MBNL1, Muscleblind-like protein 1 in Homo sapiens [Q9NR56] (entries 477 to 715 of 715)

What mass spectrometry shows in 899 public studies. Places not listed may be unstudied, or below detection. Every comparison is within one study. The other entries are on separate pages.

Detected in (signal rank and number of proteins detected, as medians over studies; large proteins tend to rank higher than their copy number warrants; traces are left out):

- LS174T cells  #2500 of 4700 (2 studies, 1200 to 3800)
- exocrine pancreas  #2800 of 5800 (2 studies, 2100 to 3400)
- OV231 cells  #3100 of 7200 (1 study)
- BEAS-2B cells  #2600 of 5100 (2 studies, 1000 to 4200)
- HFFF2 cells  #3000 of 6700 (1 study)
- JHOC-5 cells  #3000 of 6900 (2 studies, 1900 to 4100)
- colon mucosa  #2100 of 3300 (1 study)
- CHME3 cells  #2200 of 3800 (1 study)
- SK-N-BE(2) cells (Homo sapiens with Human alphaherpesvirus 3)  #2700 of 5600 (1 study)
- KCNR cells  #3400 of 8700 (1 study)
- endothelial colony forming cells  #3400 of 8300 (1 study)
- MFM223 and MDA-MB-231 cells  #3100 of 6900 (1 study)
- kidney organoids  #2400 of 4200 (1 study)
- sensorimotor cortex  #2100 of 3200 (1 study)
- bone marrow stromal stem cells  #2300 of 3700 (1 study)
- C-28/I2 cells  #2300 of 3800 (1 study)
- cultured breast cell line  #3100 of 6900 (1 study)
- A673 cells  #3000 of 6300 (1 study)
- 1321N1 cells  #3900 of 11000 (1 study)
- exocrine pancreas parenchyma  #2900 of 5900 (1 study)
- carotid atherosclerotic plaque  #2500 of 4400 (1 study)
- lung tumor  #2600 of 4700 (3 studies, 2000 to 2900)
- OMM2.3 cells  #2200 of 3300 (1 study)
- MEL202 R625G-DEG cells  #3400 of 7900 (1 study)
- brain  #2700 of 5100 (1 study)
- Caco-2 cells (Homo sapiens with Severe acute respiratory syndrome coronavirus 2)  #2800 of 5200 (3 studies, 2500 to 3200)
- PeTa cells  #2300 of 3700 (1 study)
- MDA-MB-468 cells  #3000 of 6200 (4 studies, 1500 to 4800)
- skull  #2700 of 5100 (1 study)
- cardiac organoids  #3100 of 6600 (1 study)
- RERF-LC-KJ cells  #2200 of 3300 (1 study)
- Tig120 fibroblasts  #2300 of 3500 (1 study)
- epidermis of skin equivalent  #2300 of 3700 (1 study)
- HFFF-TERT fibroblasts (Homo sapiens with human cytomegalovirus)  #2900 of 5800 (1 study)
- hippocampus  #2600 of 4500 (2 studies, 2300 to 2900)
- 293T cells  #2800 of 5400 (2 studies, 1700 to 4000)
- pleura  #2900 of 5500 (1 study)
- kidney  #2700 of 4700 (2 studies, 1800 to 3500)
- kidney cortex  #3100 of 6200 (1 study)
- intestinal epithelial cell monolayers  #2900 of 5500 (1 study)
- intermediate monocytes  #2500 of 4100 (1 study)
- HGEK-16 gingival keratinocytes (Homo sapiens with Aggregatibacter aphrophilus with Aggregatibacter actinomycetemcomitans)  #2300 of 3300 (1 study)
- LS180 cells  #4100 of 11000 (1 study)
- A2780 cells  #3400 of 7300 (3 studies, 1900 to 3700)
- proximal tubular epithelial cells  #3100 of 6400 (1 study)
- middle temporal gyrus  #2300 of 3200 (1 study)
- pancreatic stroma  #2900 of 5300 (1 study)
- esophagus  #2300 of 3400 (3 studies, 830 to 2900)
- stem cell-derived cardiomyocyte aggregates  #2500 of 4000 (1 study)
- C3A cells  #2300 of 3400 (1 study)
- bone marrow mesenchymal stem cells  #2500 of 4000 (1 study)
- Huh7 cells (Homo sapiens with Severe acute respiratory syndrome coronavirus 2)  #3100 of 5900 (2 studies, 2300 to 3900)
- enteroids  #3200 of 6300 (1 study)
- astrocytes (Homo sapiens with Severe acute respiratory syndrome coronavirus 2)  #3000 of 5600 (1 study)
- astrocytes (Homo sapiens with Human immunodeficiency virus 1 with Severe acute respiratory syndrome coronavirus 2)  #3000 of 5600 (1 study)
- heart  #2700 of 4400 (2 studies, 2400 to 3000)
- IMR-90 cells  #3600 of 7500 (1 study)
- ARPE-19 cells  #3800 of 8300 (1 study)
- LPS141 cells  #3400 of 6600 (1 study)
- Mast97 cells  #4000 of 8700 (1 study)
- cerebral cortex  #3300 of 6200 (2 studies, 2400 to 4200)
- coronary artery endothelial cells  #3000 of 4800 (1 study)
- retinal pigment epithelium  #3700 of 7100 (1 study)
- heart left ventricle  #3600 of 6800 (2 studies, 3400 to 3700)
- CD4+CCR6+ T cells  #3100 of 5000 (1 study)
- Huh7 cells (Homo sapiens with SARS coronavirus)  #3600 of 6500 (1 study)
- OKF6/TERT1 cells  #2900 of 4100 (1 study)
- Hep3B2.1-7 cells  #3700 of 6600 (1 study)
- iPSC-derived cardiomyocytes  #4300 of 8800 (2 studies, 1700 to 6800)
- embryoid bodies  #4300 of 9000 (1 study)
- 293T cells (Homo sapiens with Severe acute respiratory syndrome coronavirus 2)  #4000 of 7600 (1 study)
- metastatic pancreatic ductal adenocarcinoma tumor  #3800 of 7000 (1 study)
- LGG275 astrocytoma cells  #3400 of 5300 (1 study)
- HFFF2 cells (Homo sapiens with Human betaherpesvirus 5)  #3800 of 6800 (1 study)
- colon goblet cells  #3800 of 6800 (1 study)
- LM3 cells  #3400 of 5300 (1 study)
- MAST109 cells  #4500 of 8700 (1 study)
- SNU-423 cells  #3900 of 6600 (1 study)
- T-REx-293 cells  #4000 of 7100 (2 studies, 2600 to 5400)
- N/TERT-1 keratinocytes  #4000 of 6900 (1 study)
- transplanted colon organoids  #4000 of 6700 (1 study)
- SNU-C5 cells (Homo sapiens with Escherichia coli)  #4700 of 9100 (1 study)
- LS1034 cells  #4400 of 7900 (1 study)
- T47D cells  #3800 of 5700 (4 studies, 640 to 4500)
- lentoid bodies  #4700 of 8700 (1 study)
- SNU-C5 cells  #4500 of 8000 (1 study)
- COR-L24 cells  #4700 of 8500 (1 study)
- interventricular septum  #3800 of 5400 (1 study)
- NCI-H1975 cells  #4600 of 7900 (1 study)
- Ewing sarcoma xenograft tumors (Homo sapiens with Mus musculus)  #3900 of 5600 (1 study)
- pluripotent stem cells  #3900 of 5600 (1 study)
- embryonic stem cells  #5000 of 9000 (1 study)
- myocardium  #4200 of 6000 (1 study)
- THP-1 macrophages (Homo sapiens with Vaccinia virus)  #4600 of 7200 (1 study)
- prefrontal cortex  #5200 of 8500 (1 study)
- mammary xenograft tumor (Homo sapiens with Mus musculus)  #5100 of 8100 (1 study)
- Huh7 cells (Homo sapiens with MERS coronavirus)  #4700 of 6900 (1 study)
- Flp-In T-REx 293 cells  #5300 of 8300 (1 study)

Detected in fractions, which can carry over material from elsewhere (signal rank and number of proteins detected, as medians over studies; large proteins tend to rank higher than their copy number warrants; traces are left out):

- SU-DHL-5 cells, chromatin  #270 of 3400 (1 study)
- IMR-90 cells, insoluble fraction  #400 of 7300 (1 study)
- HEK293F cells, nucleus  #380 of 5100 (1 study)
- coronary artery endothelial cells, nucleus  #230 of 1200 (1 study)
- MIA PaCa-2 cells, cell surface  #280 of 1300 (1 study)
- MDS-L cells, nucleus  #410 of 2400 (1 study)
- engineered vascular tissue, ECM-enriched extract (guanidine)  #760 of 7800 (1 study)
- frontal cortex, sarkosyl-insoluble fraction  #430 of 2100 (1 study)
- PANC-1 cells, cell surface  #360 of 1400 (1 study)
- U2OS cells, microtubule-enriched residue  #550 of 2800 (1 study)
- fibroblasts, nucleus (Homo sapiens with Murine respirovirus)  #860 of 6600 (1 study)
- fibroblasts, nucleus  #890 of 6600 (1 study)
- pancreatic stellate cells, cell surface  #490 of 1800 (1 study)
- MDA-MB-231 cells, nucleus  #810 of 4600 (1 study)
- blood plasma, depleted of abundant proteins  #820 of 3500 (2 studies, 360 to 1300)
- foreskin fibroblasts, nucleus  #930 of 4500 (1 study)
- fibroblasts, organelles  #1200 of 6700 (1 study)
- engineered vascular tissue, soluble extract  #1300 of 8100 (1 study)
- fibroblasts, organelles (Homo sapiens with Murine respirovirus)  #1300 of 6700 (1 study)
- glioblastoma cells, mitochondria-associated membranes  #1400 of 7500 (1 study)
- HEK293 cells, nucleoplasm  #1000 of 3700 (2 studies, 960 to 1100)
- MDA-MB-231 cells, membranes  #1300 of 4300 (1 study)
- LAPC-4 cells, extracellular vesicles  #1500 of 5600 (1 study)
- foreskin fibroblasts, cytoplasm  #1600 of 5900 (1 study)

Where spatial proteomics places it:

- nucleus  NCI-H1568 cells, NCI-H1975 cells, NCI-H2009 cells, Flp-In 293 cells, U2OS cells
- nucleosol  HCC827 cells, MCF7 cells, NCI-H322 cells

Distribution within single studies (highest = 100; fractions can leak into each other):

- haematopoietic and lymphoid cancer cell lines 100, prostate cancer cell lines 58, stomach cancer cell lines 57, large intestine cancer cell lines 56, down to soft tissue cancer cell lines 28
- foreskin fibroblasts 100, embryoid bodies 10, induced pluripotent stem cells 7
- HT-29 cells 100, RKO cells 37, induced pluripotent stem cells 10
- foreskin fibroblasts 100, embryoid bodies 21, embryonic stem cells 15
- foreskin fibroblasts 100, embryoid bodies 30, embryonic stem cells 22
- MM1 cells 100, U-937 cells 99, MOLM-13 cells 97, MM6 cells 96, down to Kasumi-1 cells 47
- KYSE-270 cells 100, SU.86.86 cells 84, TT cells 52, COR-L24 cells 22
- RPE1 cells 100, HCT116 cells 90, U2OS cells 64, HEK293T cells 41
- SNU-387 cells 100, PH5CH hepatocytes 82, Hep3B cells 70, HLE cells 63, down to PLC/PRF/5 cells 39
- A431 cells 100, NCI-H1975 cells 72, K562 cells 71, NCI-H2030 cells 57, down to BLM cells 28
- SW1990 cells 100, HPAC cells 73, Panc 10.05 cells 67, MIA PaCa-2 cells 37, down to AsPC-1 cells 35
- PH5CH-LTm cells 100, PH5CM-LTb1 cells 78, SNU-387 cells 76, PH5CH cells 63, down to PLC/PRF/5 cells 30
- ES-2 cells 100, SK-OV-3 cells 78, CaOV3 cells 68, NIH:OVCAR-3 cells 68, down to A2780 cells 19
- MOLM-16 cells 100, NOMO-1 cells 94, K562 cells 48

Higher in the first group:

- engineered cardiac microtissues from human embryonic stem cell-derived cardiomyocytes and fibroblasts; hESC-macrophage engraftment vs no macrophages, day 3: 1.5-fold (n=7)
- formalin-fixed paraffin-embedded tissue from colorectal cancer patients; primary colorectal cancer tumour vs normal colon tissue: 1.7-fold (n=16)
- embryoid bodies differentiated from human H9 embryonic stem cells vs human H9 embryonic stem cells; embryoid body differentiation vs undifferentiated stem cells: 1.4-fold (n=3)
- embryoid bodies differentiated from human HS980 embryonic stem cells vs human HS980 embryonic stem cells; embryoid body differentiation vs undifferentiated stem cells: 1.4-fold (n=3)
- normal human epidermal keratinocytes cultured from neonatal foreskin; Q-VD-OPh vs DMSO vehicle: quantified only in Q-VD-OPh (n=3)
- esophageal biopsies from humans; Barrett's esophagus vs normal esophagus: 1.8-fold (n=5)
- urea-soluble insoluble fraction of human HEK293 cells transfected with huntingtin exon 1 constructs; Httex1 72Q vs Httex1 16Q: 7.3-fold (n=3)
- mitochondria isolated from human HEK293 cells; GTPBP8 knockout vs wild type: 2.4-fold (n=3)
- human HT-29 colorectal adenocarcinoma cells; 25 µM mitragynine (24 h) vs DMSO vehicle: 2.8-fold (n=5)
- human HT-29 colorectal adenocarcinoma cells; 50 µM mitragynine (24 h) vs DMSO vehicle: 2.1-fold (n=5)
- human imBMEP-A immortalized bone marrow erythroid progenitor cells; day 7 vs day 0 of differentiation: 1.5-fold (n=8)
- human iPSC-derived cardiomyocytes; day 60 vs day 5 of maturation, cTnC D65A mutant: quantified only in D65A day 60 flat (n=3)
- human induced pluripotent stem cells differentiated into keratinocytes in culture; day 17 of differentiation vs day 0: quantified only in Day 17 (n=5)
- human induced pluripotent stem cells differentiated into keratinocytes in culture; passage 0 vs day 17 of differentiation: 1.5-fold (n=5)
- human Ff-I01 iPSCs differentiated into hepatocyte-like cells in 2D culture; day 9 of differentiation vs day 0 iPSCs: 1.6-fold (n=3)
- human Ff-I01 iPSCs differentiated into hepatocyte-like cells in 2D culture; day 11 of differentiation vs day 0 iPSCs: 2.5-fold (n=3)
- human Ff-I01 iPSCs differentiated into hepatocyte-like cells in 2D culture; day 13 of differentiation vs day 0 iPSCs: 8.1-fold (n=3)
- human Ff-I01 iPSCs differentiated into hepatocyte-like cells in 2D culture; day 17 of differentiation vs day 0 iPSCs: 22-fold (n=2)
- human Ff-I01 iPSCs differentiated into hepatocyte-like cells in 2D culture; day 21 of differentiation vs day 0 iPSCs: 21-fold (n=3)
- human LM3 hepatocellular carcinoma cells; MALAT1 knockdown vs negative control: 2.4-fold (n=3)
- lung tissue of non-small cell lung cancer patients; lung tumor vs normal tumor-adjacent tissue: 1.9-fold (n=25)
- human MDA-MB-231 triple-negative breast cancer cells; cisplatin-resistant vs cisplatin-sensitive: 1.5-fold (n=3)
- WHO grade I meningioma tumour tissue from patients; formalin-fixed paraffin-embedded vs fresh frozen preservation: 1.6-fold (n=8)
- pancreatic cells differentiated in vitro from human embryonic stem cell line HUES8; day 59 duct-like organoids vs day 13 pancreatic progenitors: 3.1-fold (n=3)
- human SW620 colorectal adenocarcinoma cells vs human SW480 colorectal adenocarcinoma cells; SW620 vs SW480 cells: 1.4-fold (n=3)
- human naive pluripotent stem cells differentiated in 2D culture toward trophectoderm; 2% DMSO vs N2B27 medium without DMSO: 2-fold

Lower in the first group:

- human A549 cells; NS1 G184R vs NS1 G184 virus (dsRNA-binding mutant, F103/M106 background): 1.6-fold (n=6)
- brain tissue from human donors; c9+FTLD-TDP vs healthy control: 2-fold (n=10)
- brain microvessels isolated from post-mortem human cortex; development group (neonates and infants) vs children and adults: 2.5-fold (n=10)
- human neocortex-derived neuroepithelial stem cell cultures; 120 days of differentiation vs undifferentiated stem cells: 1.5-fold (n=2)
- human HEK293T cells; MG132 vs DMSO in complete medium: 1.6-fold (n=4)
- human HEK293T cells; MG132 vs DMSO in cysteine-free medium: 1.6-fold (n=4)
- 3D spheroids of primary human hepatocytes; serum-free substitute vs fetal bovine serum at seeding, 2 weeks culture: 1.5-fold (n=4)
- immortalized human gingival keratinocyte HGEK-16 cells; HK83 Δtle5 Δglh vs wild-type HK83, both with A. actinomycetemcomitans JP2: 4.3-fold (n=6)
- human HL-60 acute myeloid leukemia cells; venetoclax-azacitidine resistant subline vs parental: 1.7-fold (n=4)
- human hTERT RPE-1 retinal pigment epithelial cells; ionizing radiation-induced senescence vs proliferating cells: 1.6-fold (n=4)
- human induced pluripotent stem cells 201B7 vs human dermal fibroblasts HDF1388 in culture; iPSC 201B7 vs parental dermal fibroblasts: quantified only in Fibroblasts (n=3)
- infrarenal abdominal aorta tissue from human adults; aneurysm tissue without thrombus vs control aorta: 1.8-fold (n=5)
- human KM-12 colorectal cancer cells; 100 nM CG-428 (2 h) vs DMSO: 1.8-fold (n=3)
- human LUHMES cells differentiated towards neurons in culture; day 15 of differentiation vs day 0, wild type: quantified only in WT day 0 (n=3)
- human MDA-MB-231 breast cancer cells; palbociclib (7 days) vs DMSO, in serum-containing medium: 1.6-fold (n=2)
- human MDA-MB-231 breast cancer cells; palbociclib (7 days) vs DMSO, serum-free medium for the last 24 h: 1.3-fold (n=3)
- surface proteins of human monocyte-derived macrophages differentiated in culture from CD14+ blood monocytes; interleukin-4 (M2a polarisation) vs M-CSF-only control: 3.1-fold (n=2)
- human ReNcell neural stem cells differentiated into neurons; day 8 vs day 0 of neuronal induction, 2D culture: 1.4-fold (n=2)
- human ReNcell neural stem cells differentiated into neurons; day 18 vs day 0 of neuronal induction, 2D culture: 1.8-fold (n=2)
- human ReNcell neural stem cells differentiated into neurons; day 18 vs day 0 of neuronal induction, 3D culture: 1.4-fold (n=2)
- DNA-cross-linked proteins purified (PxP) from human RPE1 cells; 6 h recovery vs no recovery after 1.75 mM formaldehyde, wild type: 2-fold (n=3)
- human SH-SY5Y neuroblastoma cells; differentiated vs undifferentiated, wild type: quantified only in Undiff WT (n=3)
- full-thickness skin biopsies from leg wounds of healthy older adults; 7 days after wounding vs 1 day after wounding: 1.3-fold (n=14)
- PMA-differentiated human THP-1 macrophages vs human THP-1 cells; PMA-differentiated M0 macrophages vs undifferentiated THP-1 monocytes: 1.8-fold (n=3)
- human U937 promonocytic cells; DON vs untreated: 1.4-fold (n=3)
- human U937 promonocytic cells; DON plus prostratin vs untreated: 1.4-fold (n=3)
- human WI-38 fibroblast cells; aging vs control: 1.8-fold
- human WPMY-1 prostate stromal cells; miR-141 overexpression vs scrambled control: quantified only in Scrambled control (n=3)

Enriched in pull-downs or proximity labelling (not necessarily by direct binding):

- StcE E447D mucin pull-downs from human Capan-2 pancreatic cancer cell lysate vs human Capan-2 pancreatic cancer cell lysate; StcE E447D pull-down vs unenriched lysate: 21-fold (n=3)
- RNA pull-downs from nuclear extract of human cultured cells; modified AMANZI A RNA pull-down vs sense control RNA pull-down: 110-fold (n=3)
- RNA pull-downs from nuclear extract of human cultured cells; unmodified AMANZI A RNA pull-down vs sense control RNA pull-down: 84-fold (n=3)
- RNA pull-downs from nuclear extract of human cultured cells; AMANZI G RNA pull-down vs sense control RNA pull-down: 66-fold (n=3)
- streptavidin bead pull-downs from lysates of differentiated human KM571 muscle cells; tcDNA TSB-T3 pull-down vs beads alone: quantified only in tcDNA TSB-T3 (n=3)
- lncRNA RAP-MS pull-downs from human foreskin fibroblasts lytically infected with HCMV Toledo; RNA1.2 sense probe vs antisense probe: quantified only in RNA1.2 sense (n=2)
- lncRNA RAP-MS pull-downs from human foreskin fibroblasts lytically infected with HCMV Toledo; RNA4.9 sense probe vs antisense probe: quantified only in RNA4.9 sense (n=2)
- anti-HA pull-downs from formaldehyde-crosslinked human HAP1 cells; SRBD1-HA pull-down vs parental cells without HA tag: quantified only in SRBD1-HA bait (n=4)
- streptavidin pull-downs of biotinylated nuclear proteins from human HCT116 cells; RBM42-APEX2 pull-down vs parental control without APEX2, both etoposide-treated: 3.7-fold (n=3)
- APEX proximity-labelling streptavidin pull-downs from human HEK293 cells expressing mu-opioid receptor; EYA4-APEX vs cytosolic APEX: 5.8-fold (n=3)
- streptavidin pull-downs from human HEK293 cells; BirA*Flag-tLT330 pull-down vs BirA*Flag alone: 2.6-fold (n=3)
- pull-downs from the nuclear fraction of DSP-crosslinked human HEK293-F cells; anti-CCT3 IP vs mock IgG IP, nuclear fraction: quantified only in nucleus CCT3 (n=4)
- GlcNAz click-chemistry pull-downs from human HEK293T cells; GlcNAz labeling vs no GlcNAz: 8.4-fold (n=3)
- human 293T cells; organic solvent extraction of cross-linked nucleic acid-protein complexes vs total cell lysate: 4.9-fold (n=3)
- streptavidin pull-downs of biotinylated proteins from human HEK293T cells expressing BioID-Myc constructs; BioID-Myc-EYA4 pull-down vs BioID-Myc alone: 3.5-fold (n=4)
- streptavidin pull-downs of biotin-labelled proteins from MALT1-knockout Jurkat cells reconstituted with UltraID constructs; UltraID-MALT1 wild type vs UltraID-P2A-MALT1 control: quantified only in UltraID-MALT1 wt (n=3)
- anti-Flag BAR pull-downs from human MCF7-Tet-Off cells with inducible ERα-Flag; ERα-Flag BAR without doxycycline vs with doxycycline (ERα-Flag silenced): 7.6-fold (n=3)
- BAR pull-downs from human MCF7 cells; ERα BAR vs no-primary-antibody control: quantified only in ERα BAR (n=3)
- RIME pull-downs from human MCF-7 cells; ERα pull-down vs IgG, both DMSO-treated: 3.1-fold (n=4)
- RIME pull-downs from human MCF-7 cells; ERα pull-down vs IgG, both dTRIM24-treated: 4.5-fold (n=4)
- RIME pull-downs from human MCF7 cells; anti-ER pull-down vs rabbit IgG, both DMSO-treated: 18-fold (n=4)
- RIME pull-downs from human MCF7 cells; anti-ER pull-down vs rabbit IgG, both Nutlin-treated: 6.1-fold (n=4)
- streptavidin pull-downs of newly synthesized extracellular matrix proteins from human NCI-H358 lung carcinoma cells grown in decellularized rat lung scaffolds; Ac4GalNAz-labelled pull-down vs vehicle (DMSO) pull-down: 3.8-fold (n=3)
- streptavidin pull-downs from human cells with doxycycline-induced NRAS Q61R expression after 14 days of senescence induction; 673A-MA probe pull-down vs DMSO no-probe control: quantified only in 673A-MA probe (n=4)
- RIME pull-downs from human OCI-Ly7 lymphoma cells; anti-PCGF6 pull-down vs rabbit IgG, DMSO-treated cells: 2.2-fold (n=4)
- streptavidin pull-downs of APEX-biotinylated proteins from tetracycline-induced human U2OS cells under sodium arsenate stress; G3BP1-APEX vs NES-APEX pull-down, both with DMSO and arsenate stress: 2.7-fold (n=3)
- streptavidin pull-downs of APEX-biotinylated proteins from tetracycline-induced human U2OS cells under sodium arsenate stress; G3BP1-APEX vs NES-APEX pull-down, both with QUMA-1 and arsenate stress: 2.2-fold (n=4)
- streptavidin pull-downs of biotinylated proteins from human U87-MG cells expressing doxycycline-induced MX2 constructs with TurboID; MX2-TurboID fusion vs TurboID released from MX2 (T2A control), no interferon: 6.1-fold (n=4)
- streptavidin pull-downs of biotinylated proteins from human U87-MG cells expressing doxycycline-induced MX2 constructs with TurboID; MX2-TurboID fusion vs TurboID released from MX2 (T2A control), both infected with HSV-1: 6.4-fold (n=4)

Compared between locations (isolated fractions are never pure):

- Homo sapiens cultured cells; nucleus vs cytoplasm in mock-infected cells: 2.6-fold higher (n=4)
- laser-capture microdissected formalin-fixed lung tissue from humans; fibroblastic foci vs IPF alveoli: 7.8-fold lower (n=12)
- Homo sapiens; fibroblasts vs iPSCs: 14-fold higher (n=3)
- Homo sapiens; foreskin fibroblasts vs H9 embryonic stem cells: 6.6-fold higher (n=3)
- Homo sapiens; foreskin fibroblasts vs HS980 embryonic stem cells: 4.6-fold higher (n=3)
- Homo sapiens foreskin fibroblasts; nuclear vs cytoplasmic fraction, mock-infected: 2.4-fold higher (n=3)
- Homo sapiens HEK293F cells; nuclear fraction vs cytoplasmic fraction: 10-fold higher (n=4)
- Homo sapiens; HepG2 cells vs PH5CH hepatocytes: 1.8-fold lower (n=3)
- Homo sapiens; HT-29 cells vs iPSCs: 10-fold higher (n=3)
- Homo sapiens; hiPS cells vs HEK293 cells, both carrying inducible KRAB-dCas9: 55-fold lower (n=3)
- Homo sapiens; low-density vs normal-density neutrophils, both after surgery: 3.2-fold higher (n=4)
- Homo sapiens; hSYN1::dTomato+ neurons vs SOX2::EGFP+ progenitors at day 60: 3.1-fold lower (n=3)
- Homo sapiens; hSYN1::dTomato+ neurons vs SOX2::EGFP+ progenitors at day 120: 1.5-fold lower (n=3)
- Homo sapiens; ductal organoids vs exocrine tissue: 17-fold lower (n=2)
- Homo sapiens; stroma vs tumor epithelium: 1.6-fold higher (n=15)
- Homo sapiens; RKO cells vs iPSCs: 3.8-fold higher (n=3)
- Homo sapiens; skull vs vertebra: 1.6-fold lower (n=15)

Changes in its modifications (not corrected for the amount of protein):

- T6 phosphorylation (Q9NR56): human BL-2 Burkitt lymphoma cells; 30 min anti-IgM stimulation vs unstimulated, both with DMSO solvent: 3-fold lower (n=2)